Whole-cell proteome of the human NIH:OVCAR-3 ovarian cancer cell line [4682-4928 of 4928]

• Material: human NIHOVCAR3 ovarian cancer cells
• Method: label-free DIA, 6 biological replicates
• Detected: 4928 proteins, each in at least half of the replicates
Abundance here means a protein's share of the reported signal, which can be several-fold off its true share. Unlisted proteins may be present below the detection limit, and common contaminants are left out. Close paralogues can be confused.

gene,protein name,amount (ppm),seen in
ERLEC1,Endoplasmic reticulum lectin 1,5.3,3/6
MYO5A,Unconventional myosin-Va,5.3,3/6
MAU2,MAU2 chromatid cohesion factor homolog,5.3,5/6
ATRN,Attractin,5.3,5/6
TRIM3,Tripartite motif-containing protein 3,5.3,4/6
CASP4,Caspase-4,5.3,4/6
DDR1,Epithelial discoidin domain-containing receptor 1,5.3,4/6
CYP4F11,Cytochrome P450 4F11,5.3,4/6
ATE1,Arginyl-tRNA--protein transferase 1,5.2,3/6
TP53I11,Tumor protein p53-inducible protein 11,5.2,4/6
TRMT61B,"tRNA (adenine(58)-N(1))-methyltransferase, mitochondrial",5.2,6/6
CCDC59,Thyroid transcription factor 1-associated protein 26,5.2,5/6
TSEN2,tRNA-splicing endonuclease subunit Sen2,5.1,3/6
MAP4K3,Mitogen-activated protein kinase kinase kinase kinase 3,5.1,5/6
MTRR,Methionine synthase reductase,5.1,5/6
SMAD3,Mothers against decapentaplegic homolog 3,5.1,5/6
IFITM3,Interferon-induced transmembrane protein 3,5.1,4/6
SMG7,Nonsense-mediated mRNA decay factor SMG7,5.1,6/6
DLX6,Homeobox protein DLX-6,5,3/6
PSMG4,Proteasome assembly chaperone 4,5,4/6
ELOVL1,Very long chain fatty acid elongase 1,5,6/6
NPEPL1,Probable aminopeptidase NPEPL1,5,4/6
AKAP8,A-kinase anchor protein 8,5,5/6
ATP11A,Phospholipid-transporting ATPase IH,5,3/6
ANAPC5,Anaphase-promoting complex subunit 5,5,4/6
CEP250,Centrosome-associated protein CEP250,5,4/6
TSC22D2,TSC22 domain family protein 2,4.9,3/6
KAT7,Histone acetyltransferase KAT7,4.9,6/6
ABCB8,Mitochondrial potassium channel ATP-binding subunit,4.9,4/6
INTS14,Integrator complex subunit 14,4.9,5/6
GPALPP1,GPALPP motifs-containing protein 1,4.9,4/6
WWC1,Protein KIBRA,4.8,5/6
JUN,Transcription factor Jun,4.8,6/6
PIAS1,E3 SUMO-protein ligase PIAS1,4.8,5/6
GLT8D1,Glycosyltransferase 8 domain-containing protein 1,4.8,3/6
FOXO3,Forkhead box protein O3,4.8,4/6
PSEN1,Presenilin-1,4.8,5/6
EEF1AKMT2,EEF1A lysine methyltransferase 2,4.8,3/6
ASAP1,"Arf-GAP with SH3 domain, ANK repeat and PH domain-containing protein 1",4.7,4/6
MARK3,MAP/microtubule affinity-regulating kinase 3,4.7,6/6
MICALL1,MICAL-like protein 1,4.7,3/6
FBXL8,F-box/LRR-repeat protein 8,4.7,3/6
KCNAB2,Voltage-gated potassium channel subunit beta-2,4.7,6/6
SIRT1,NAD-dependent protein deacetylase sirtuin-1,4.7,3/6
PRKAR1B,cAMP-dependent protein kinase type I-beta regulatory subunit,4.7,3/6
INTS5,Integrator complex subunit 5,4.7,4/6
AIDA,"Axin interactor, dorsalization-associated protein",4.6,5/6
SERINC1,Serine incorporator 1,4.6,4/6
ITPR3,"Inositol 1,4,5-trisphosphate-gated calcium channel ITPR3",4.6,3/6
TRAPPC9,Trafficking protein particle complex subunit 9,4.6,6/6
UHRF2,E3 ubiquitin-protein ligase UHRF2,4.5,5/6
THADA,tRNA (32-2'-O)-methyltransferase regulator THADA,4.5,5/6
CDC42BPG,Serine/threonine-protein kinase MRCK gamma,4.5,5/6
GCC2,GRIP and coiled-coil domain-containing protein 2,4.5,6/6
PIP4K2B,Phosphatidylinositol 5-phosphate 4-kinase type-2 beta,4.5,5/6
LBH,Protein LBH,4.5,6/6
CENPV,Centromere protein V,4.5,5/6
MTMR6,"Phosphatidylinositol-3,5-bisphosphate 3-phosphatase MTMR6",4.4,3/6
SLC37A3,Sugar phosphate exchanger 3,4.4,3/6
FAM117A,Protein FAM117A,4.4,3/6
NME3,Nucleoside diphosphate kinase 3,4.4,4/6
CHMP6,Charged multivesicular body protein 6,4.4,6/6
UBASH3A,Ubiquitin-associated and SH3 domain-containing protein A,4.3,4/6
SAMD1,Sterile alpha motif domain-containing protein 1,4.3,5/6
TRIM24,Transcription intermediary factor 1-alpha,4.3,3/6
CYHR1,Cysteine and histidine-rich protein 1,4.3,4/6
EPHA1,Ephrin type-A receptor 1,4.3,6/6
DYNC2LI1,Cytoplasmic dynein 2 light intermediate chain 1,4.3,5/6
RRM2B,Ribonucleoside-diphosphate reductase subunit M2 B,4.3,3/6
ZHX1,Zinc fingers and homeoboxes protein 1,4.3,6/6
CHEK1,Serine/threonine-protein kinase Chk1,4.3,4/6
CDC20,Cell division cycle protein 20 homolog,4.2,6/6
TAOK1,Serine/threonine-protein kinase TAO1,4.2,5/6
AFAP1L2,Actin filament-associated protein 1-like 2,4.2,4/6
GINS1,DNA replication complex GINS protein PSF1,4.2,6/6
PRKD3,Serine/threonine-protein kinase D3,4.1,4/6
TBC1D10B,TBC1 domain family member 10B,4.1,6/6
EPHB3/EPHB4,Ephrin type-B receptor 3,4.1,5/6
CHAF1A,Chromatin assembly factor 1 subunit A,4.1,5/6
TMEM161A,Transmembrane protein 161A,4.1,3/6
NVL,Nuclear valosin-containing protein-like,4.1,6/6
MTG2,Mitochondrial ribosome-associated GTPase 2,4.1,5/6
NEDD4,E3 ubiquitin-protein ligase NEDD4,4,3/6
PPP1R8,Nuclear inhibitor of protein phosphatase 1,4,3/6
PIP4P1,"Type 1 phosphatidylinositol 4,5-bisphosphate 4-phosphatase",4,5/6
MTFR1L,Mitochondrial fission regulator 1-like,4,4/6
MTARC1,Mitochondrial amidoxime-reducing component 1,4,5/6
EHBP1,EH domain-binding protein 1,4,5/6
C17orf75,Protein Njmu-R1,3.9,4/6
POLR3A,DNA-directed RNA polymerase III subunit RPC1,3.9,3/6
PFKFB3,"6-phosphofructo-2-kinase/fructose-2,6-bisphosphatase 3",3.9,6/6
TTF2,Transcription termination factor 2,3.9,6/6
SAMD9,Sterile alpha motif domain-containing protein 9,3.9,3/6
MRFAP1,MORF4 family-associated protein 1,3.9,5/6
BUB1B,Mitotic checkpoint serine/threonine-protein kinase BUB1 beta,3.8,6/6
RAB2B,Ras-related protein Rab-2B,3.8,5/6
APAF1,Apoptotic protease-activating factor 1,3.8,3/6
SUFU,Suppressor of fused homolog,3.8,5/6
ARNT,Aryl hydrocarbon receptor nuclear translocator,3.8,6/6
KLHL22,Kelch-like protein 22,3.8,5/6
PSRC1,Proline/serine-rich coiled-coil protein 1,3.8,5/6
DAXX,Death domain-associated protein 6,3.8,3/6
NSMCE4A,Non-structural maintenance of chromosomes element 4 homolog A,3.8,3/6
CIZ1,Cip1-interacting zinc finger protein,3.7,5/6
HECTD3,E3 ubiquitin-protein ligase HECTD3,3.7,4/6
TEX2,Testis-expressed protein 2,3.7,3/6
METTL16,RNA N(6)-adenosine-methyltransferase METTL16,3.7,3/6
TAF5L,TAF5-like RNA polymerase II p300/CBP-associated factor-associated factor 65 kDa subunit 5L,3.7,5/6
LAMB3,Laminin subunit beta-3,3.7,3/6
CDR2L,Cerebellar degeneration-related protein 2-like,3.6,6/6
PRKD2,Serine/threonine-protein kinase D2,3.6,4/6
COL6A1,Collagen alpha-1(VI) chain,3.6,5/6
NDUFA6,NADH dehydrogenase [ubiquinone] 1 alpha subcomplex subunit 6,3.6,4/6
TBK1,Serine/threonine-protein kinase TBK1,3.6,3/6
ITM2B,Integral membrane protein 2B,3.6,3/6
ALG9,"Alpha-1,2-mannosyltransferase ALG9",3.6,3/6
RIOK2,Serine/threonine-protein kinase RIO2,3.6,4/6
ROBO1,Roundabout homolog 1,3.5,3/6
ELMO2,Engulfment and cell motility protein 2,3.5,6/6
SOWAHC,Ankyrin repeat domain-containing protein SOWAHC,3.5,4/6
ACAD8,"Isobutyryl-CoA dehydrogenase, mitochondrial",3.5,3/6
WDR45B,WD repeat domain phosphoinositide-interacting protein 3,3.5,3/6
ERBB2,Receptor tyrosine-protein kinase erbB-2,3.5,3/6
BLTP3A,Bridge-like lipid transfer protein family member 3A,3.5,6/6
ALG6,"Dolichyl pyrophosphate Man9GlcNAc2 alpha-1,3-glucosyltransferase",3.4,3/6
PTPN13,Tyrosine-protein phosphatase non-receptor type 13,3.4,4/6
EEF2K,Eukaryotic elongation factor 2 kinase,3.4,3/6
CSPG4,Chondroitin sulfate proteoglycan 4,3.4,3/6
TEX264,Testis-expressed protein 264,3.4,3/6
GPRC5C,G-protein coupled receptor family C group 5 member C,3.4,3/6
MRGBP,MRG/MORF4L-binding protein,3.4,6/6
COMMD2,COMM domain-containing protein 2,3.4,5/6
BAG4,BAG family molecular chaperone regulator 4,3.4,4/6
GSTM1/GSTM2/GSTM4,Glutathione S-transferase Mu 1,3.3,4/6
STXBP4,Syntaxin-binding protein 4,3.3,3/6
MBOAT2,Membrane-bound glycerophospholipid O-acyltransferase 2,3.3,4/6
MAPK8,Mitogen-activated protein kinase 8,3.3,5/6
ZNF787,Zinc finger protein 787,3.3,5/6
MT-ND4,NADH-ubiquinone oxidoreductase chain 4,3.3,4/6
SEMA4C,Semaphorin-4C,3.3,3/6
PHLDA3,Pleckstrin homology-like domain family A member 3,3.2,6/6
METTL26,Methyltransferase-like 26,3.2,3/6
UBAP1,Ubiquitin-associated protein 1,3.2,4/6
RAPGEF6,Rap guanine nucleotide exchange factor 6,3.2,3/6
SLC4A7,Sodium bicarbonate cotransporter 3,3.2,6/6
EPB41L5,Band 4.1-like protein 5,3.2,4/6
CDK5RAP1,Mitochondrial tRNA methylthiotransferase CDK5RAP1,3.1,3/6
RAD51AP1,RAD51-associated protein 1,3.1,3/6
MBD1,Methyl-CpG-binding domain protein 1,3,4/6
SUSD2,Sushi domain-containing protein 2,3,4/6
HELZ,Probable helicase with zinc finger domain,3,6/6
CCDC97,Coiled-coil domain-containing protein 97,3,4/6
DNAJB14,DnaJ homolog subfamily B member 14,3,3/6
MELK,Maternal embryonic leucine zipper kinase,2.9,6/6
RTKN,Rhotekin,2.9,3/6
RSRC2,Arginine/serine-rich coiled-coil protein 2,2.9,4/6
ABL2,Tyrosine-protein kinase ABL2,2.9,5/6
PIK3R1,Phosphatidylinositol 3-kinase regulatory subunit alpha,2.9,6/6
ARHGEF40,Rho guanine nucleotide exchange factor 40,2.9,4/6
CDK12,Cyclin-dependent kinase 12,2.9,3/6
CCDC9B,Coiled-coil domain-containing protein 9B,2.9,6/6
UBE2E2,Ubiquitin-conjugating enzyme E2 E2,2.8,3/6
RAB8B,Ras-related protein Rab-8B,2.8,4/6
PLEKHO2,Pleckstrin homology domain-containing family O member 2,2.8,4/6
UNC93B1,Protein unc-93 homolog B1,2.8,3/6
CXorf38,Uncharacterized protein CXorf38,2.7,4/6
C5orf24,UPF0461 protein C5orf24,2.7,3/6
ARSB,Arylsulfatase B,2.7,5/6
GGT7,Glutathione hydrolase 7,2.7,3/6
PPIC,Peptidyl-prolyl cis-trans isomerase C,2.7,4/6
POM121,Nuclear envelope pore membrane protein POM 121,2.7,5/6
ZFP36L1,mRNA decay activator protein ZFP36L1,2.7,3/6
CYRIA,CYFIP-related Rac1 interactor A,2.7,3/6
PPP1R11,E3 ubiquitin-protein ligase PPP1R11,2.7,4/6
IQGAP3,Ras GTPase-activating-like protein IQGAP3,2.7,5/6
RASAL2,Ras GTPase-activating protein nGAP,2.6,4/6
TSPAN6,Tetraspanin-6,2.6,3/6
OGDHL,"2-oxoglutarate dehydrogenase-like, mitochondrial",2.6,5/6
RRP36,Ribosomal RNA processing protein 36 homolog,2.6,4/6
IPO13,Importin-13,2.6,5/6
HJURP,Holliday junction recognition protein,2.6,4/6
AKAP17A,A-kinase anchor protein 17A,2.6,3/6
MID1,E3 ubiquitin-protein ligase Midline-1,2.5,3/6
CEP41,Centrosomal protein of 41 kDa,2.5,5/6
TBCEL,Tubulin-specific chaperone cofactor E-like protein,2.5,3/6
SH3BGRL2,SH3 domain-binding glutamic acid-rich-like protein 2,2.4,3/6
IMUP,Immortalization up-regulated protein,2.4,5/6
ESPL1,Separin,2.4,4/6
ATM,Serine-protein kinase ATM,2.4,3/6
COQ9,"Ubiquinone biosynthesis protein COQ9, mitochondrial",2.4,3/6
PHC3,Polyhomeotic-like protein 3,2.3,3/6
DCAF5,DDB1- and CUL4-associated factor 5,2.3,5/6
COG1,Conserved oligomeric Golgi complex subunit 1,2.3,3/6
GDPD5,Glycerophosphodiester phosphodiesterase domain-containing protein 5,2.3,3/6
SYNRG,Synergin gamma,2.3,3/6
OMA1,"Metalloendopeptidase OMA1, mitochondrial",2.3,3/6
NLRX1,NLR family member X1,2.3,3/6
PDE4DIP,Myomegalin,2.2,3/6
ZNF217,Zinc finger protein 217,2.2,4/6
TPCN1,Two pore channel protein 1,2.2,5/6
ANO10,Anoctamin-10,2.2,3/6
STK10,Serine/threonine-protein kinase 10,2.2,3/6
ZBTB21,Zinc finger and BTB domain-containing protein 21,2.1,4/6
ZFAND5,AN1-type zinc finger protein 5,2.1,3/6
MARS2,"Methionine--tRNA ligase, mitochondrial",2.1,4/6
BRAP,BRCA1-associated protein,2,3/6
CKS2,Cyclin-dependent kinases regulatory subunit 2,2,3/6
TTC38,Tetratricopeptide repeat protein 38,2,3/6
ARID1B,AT-rich interactive domain-containing protein 1B,2,4/6
SLC16A7,Monocarboxylate transporter 2,1.9,5/6
REPIN1,DNA-binding protein REPIN1,1.9,5/6
CDK13,Cyclin-dependent kinase 13,1.9,3/6
RIMOC1,RAB7A-interacting MON1-CCZ1 complex subunit 1,1.8,3/6
SCO2,"Protein SCO2 homolog, mitochondrial",1.8,4/6
POLR3E,DNA-directed RNA polymerase III subunit RPC5,1.8,3/6
ACOX3,Peroxisomal acyl-coenzyme A oxidase 3,1.7,3/6
PRSS8,Prostasin,1.7,3/6
AGAP3,"Arf-GAP with GTPase, ANK repeat and PH domain-containing protein 3",1.6,4/6
SPAST,Spastin,1.6,4/6
CCNL1,Cyclin-L1,1.6,3/6
TRMT11,tRNA (guanine(10)-N(2))-methyltransferase TRMT11,1.6,3/6
REL,Proto-oncogene c-Rel,1.5,3/6
MICOS13,MICOS complex subunit MIC13,1.5,4/6
EPN3,Epsin-3,1.5,4/6
KIF13A,Kinesin-like protein KIF13A,1.4,3/6
GTPBP3,"5-taurinomethyluridine-[tRNA] synthase subunit GTPB3, mitochondrial",1.4,4/6
ELOA,Elongin-A,1.3,4/6
TONSL,Tonsoku-like protein,1.3,3/6
CD99L2,CD99 antigen-like protein 2,1.3,3/6
MRTFA,Myocardin-related transcription factor A,1.2,3/6
TFAP4,Transcription factor AP-4,1.2,4/6
TSPAN14,Tetraspanin-14,1.1,3/6
RNF170,E3 ubiquitin-protein ligase RNF170,1.1,4/6
PTCD1,"Pentatricopeptide repeat-containing protein 1, mitochondrial",1.1,3/6
INCENP,Inner centromere protein,1,4/6
FNDC3A,Fibronectin type-III domain-containing protein 3A,1,3/6
KIF15,Kinesin-like protein KIF15,0.97,3/6
DFFB,DNA fragmentation factor subunit beta,0.95,3/6
PINX1,PIN2/TERF1-interacting telomerase inhibitor 1,0.94,3/6
DAGLB,Diacylglycerol lipase-beta,0.91,3/6
ABL1,Tyrosine-protein kinase ABL1,0.9,3/6
TERF2,Telomeric repeat-binding factor 2,0.89,3/6
CCNT2,Cyclin-T2,0.85,4/6
ARSA,Arylsulfatase A,0.83,3/6
ASF1B,Histone chaperone ASF1B,0.8,3/6
ARFGAP3,ADP-ribosylation factor GTPase-activating protein 3,0.77,4/6
APLP2,Amyloid beta precursor like protein 2,0.34,3/6